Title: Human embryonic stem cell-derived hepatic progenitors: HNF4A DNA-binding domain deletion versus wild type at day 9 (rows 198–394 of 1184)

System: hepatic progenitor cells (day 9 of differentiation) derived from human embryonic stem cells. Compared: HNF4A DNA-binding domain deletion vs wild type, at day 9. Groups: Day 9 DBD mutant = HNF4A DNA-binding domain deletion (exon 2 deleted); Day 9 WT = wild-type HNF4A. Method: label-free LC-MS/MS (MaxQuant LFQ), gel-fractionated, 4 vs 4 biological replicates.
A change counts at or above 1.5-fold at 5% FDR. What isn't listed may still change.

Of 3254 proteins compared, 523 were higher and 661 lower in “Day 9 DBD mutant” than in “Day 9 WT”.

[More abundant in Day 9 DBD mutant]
gene	factor	consistent replicates
ARID1B	2.8-fold	4/4
SLC7A5	2.8-fold	4/4
H2AZ2/H2AZ1	2.8-fold	4/4
SLC44A2	2.8-fold	4/4
CCT2	2.7-fold	4/4
HMGA1	2.7-fold	4/4
CCT8	2.7-fold	4/4
LXN	2.7-fold	4/4
CCT5	2.7-fold	4/4
POLR3A	2.6-fold	4/4
MARCKS	2.6-fold	4/4
TMPO	2.6-fold	4/4
CCT3	2.6-fold	4/4
RBP1	2.6-fold	4/4
DPYSL3	2.6-fold	4/4
PRXL2B	2.6-fold	4/4
STMN1	2.6-fold	4/4
SLC6A6	2.6-fold	4/4
DDAH1	2.6-fold	4/4
NCKAP1	2.5-fold	4/4
DPP7	2.5-fold	4/4
RCC2	2.5-fold	4/4
GPRC5B	2.5-fold	4/4
NELFA	2.5-fold	4/4
C5orf22	2.5-fold	4/4
RAB6B	2.5-fold	4/4
EXOC4	2.5-fold	4/4
PPIP5K2	2.4-fold	4/4
FEN1	2.4-fold	4/4
DBN1	2.4-fold	4/4
RNF20	2.4-fold	3/3
THYN1	2.4-fold	4/4
S100A11	2.4-fold	4/4
CSNK2B	2.4-fold	4/4
POLR2L	2.4-fold	3/3
XPO5	2.4-fold	4/4
GTF3C1	2.3-fold	4/4
PDLIM1	2.3-fold	4/4
COLEC12	2.3-fold	4/4
CALB1	2.3-fold	4/4
ISYNA1	2.3-fold	4/4
TP53BP1	2.3-fold	4/4
AKAP12	2.3-fold	4/4
GTF2F1	2.3-fold	4/4
PPP4R2	2.3-fold	4/4
PKM	2.3-fold	4/4
HDDC3	2.3-fold	4/4
PACS1	2.3-fold	4/4
ITPA	2.2-fold	4/4
MCC	2.2-fold	4/4
PYCARD	2.2-fold	4/4
PRKCI	2.2-fold	4/4
AGL	2.2-fold	4/4
SDSL	2.2-fold	4/4
BID	2.2-fold	4/4
BAX	2.2-fold	4/4
WDR82	2.2-fold	4/4
ANO10	2.2-fold	4/4
PAXX	2.2-fold	4/4
ALAD	2.2-fold	4/4
MTR	2.2-fold	4/4
PPP4R3A	2.2-fold	4/4
MCMBP	2.2-fold	4/4
SUB1	2.2-fold	4/4
MYO1B	2.2-fold	4/4
ANK3	2.2-fold	4/4
UBE2I	2.2-fold	4/4
ABCC1	2.2-fold	4/4
FKBP5	2.2-fold	3/3
LGALS1	2.2-fold	4/4
MAP1S	2.1-fold	4/4
CDK6	2.1-fold	4/4
SERPINB6	2.1-fold	4/4
PREPL	2.1-fold	4/4
GLRX	2.1-fold	4/4
PPM1A	2.1-fold	4/4
TRMT5	2.1-fold	4/4
TMSB10	2.1-fold	4/4
MIF	2.1-fold	4/4
VWA5A	2.1-fold	4/4
SH3BGRL2	2.1-fold	4/4
SMARCC1	2.1-fold	4/4
KIF5B	2.1-fold	4/4
TUT4	2.1-fold	4/4
KLC1	2.1-fold	4/4
GTF2F2	2.1-fold	4/4
CRACD	2.1-fold	4/4

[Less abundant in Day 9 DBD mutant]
symbol	factor	consistent replicates
SLC2A1	4.4-fold	4/4
ALDH6A1	4.3-fold	4/4
LAMA1	4.3-fold	4/4
FMO1	4.1-fold	2/2
PEPD	4-fold	4/4
VCAN	4-fold	4/4
SLC25A20	4-fold	4/4
GAMT	3.9-fold	4/4
AGPAT1	3.9-fold	4/4
IDI1	3.9-fold	4/4
HSD17B4	3.9-fold	4/4
IGSF3	3.8-fold	4/4
ACY1	3.8-fold	4/4
IHH	3.8-fold	4/4
LRPAP1	3.7-fold	4/4
PNP	3.7-fold	4/4
TMEM41A	3.7-fold	2/2
ACADSB	3.7-fold	4/4
DHRS1	3.7-fold	4/4
ALDH4A1	3.6-fold	3/3
ACADS	3.6-fold	4/4
ETFA	3.6-fold	4/4
POGLUT3	3.5-fold	4/4
ETFB	3.4-fold	4/4
EBP	3.4-fold	3/3
TXNDC5	3.4-fold	4/4
HDHD3	3.4-fold	4/4
LAMC1	3.3-fold	4/4
MMAB	3.3-fold	2/2
TMF1	3.2-fold	2/2
GALK1	3.2-fold	2/2
CYP27A1	3.2-fold	4/4
PDXDC1	3.2-fold	4/4
BIN1	3.2-fold	4/4
RABAC1	3.1-fold	2/2
SLC38A10	3.1-fold	2/2
HPDL	3-fold	4/4
ACSL3	3-fold	4/4
APOE	3-fold	4/4
GLRX5	3-fold	4/4
TMEM214	3-fold	4/4
GNPAT	3-fold	2/2
DAG1	3-fold	4/4
TMEM256	2.9-fold	2/2
MCCC2	2.9-fold	4/4
TJP2	2.9-fold	2/2
DNAJC3	2.9-fold	3/3
OAT	2.9-fold	4/4
ATP6V0A1	2.8-fold	4/4
NHERF1	2.8-fold	4/4
VPS13A	2.8-fold	4/4
SCP2	2.8-fold	4/4
GALM	2.8-fold	4/4
SLC25A5	2.8-fold	4/4
MVD	2.8-fold	4/4
LAMB1	2.7-fold	4/4
TMEM65	2.7-fold	3/3
RAB3D	2.7-fold	2/2
ACADVL	2.7-fold	4/4
DUSP9	2.7-fold	4/4
NEU1	2.7-fold	4/4
PEX16	2.7-fold	3/3
ECI1	2.7-fold	4/4
SDHC	2.7-fold	2/2
ETHE1	2.7-fold	4/4
NDUFV2	2.7-fold	4/4
RAB1A	2.7-fold	4/4
CLUH	2.6-fold	4/4
CPD	2.6-fold	4/4
HYOU1	2.6-fold	4/4
LACTB	2.6-fold	4/4
STARD7	2.6-fold	3/3
GOLGA2	2.6-fold	4/4
GALT	2.6-fold	3/3
P4HB	2.6-fold	4/4
HMGCL	2.6-fold	4/4
VDAC1	2.5-fold	4/4
HSPA5	2.5-fold	4/4
GSTK1	2.5-fold	4/4
GOLGA5	2.5-fold	4/4
RNF185	2.5-fold	4/4
HADH	2.5-fold	4/4
GFM1	2.5-fold	4/4
CTSB	2.5-fold	4/4
STARD10	2.5-fold	3/3
MOV10	2.5-fold	4/4
PLOD1	2.5-fold	4/4
COX5A	2.4-fold	4/4

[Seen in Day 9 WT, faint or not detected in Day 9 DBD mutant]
symbol	replicates detected
ZFPL1	4/4
MUSTN1	4/4
FREM2	4/4
STAT3	4/4
ABHD6	4/4
ILVBL	4/4
LGALS2	4/4
F5H0B0	4/4
NDUFAB1	4/4
NQO1	4/4
MSRB2	4/4
TMBIM1	4/4
TMEM120A	4/4
NENF	4/4
MAT1A	4/4
B2M	4/4
TMEM259	4/4
TCAF1	4/4
RAB29	4/4
SLTM	4/4
CALML4	4/4
TECPR2	4/4